# Neurospora crassa NCU07773 – dTMP kinase

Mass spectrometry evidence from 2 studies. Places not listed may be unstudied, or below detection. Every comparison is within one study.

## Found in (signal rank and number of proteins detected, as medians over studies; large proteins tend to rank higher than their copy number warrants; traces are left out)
  conidia — rank 1600 of 3600 (1 study)
  mycelium — rank 1600 of 3600 (1 study)
  cultured cells — rank 1900 of 3600 (1 study)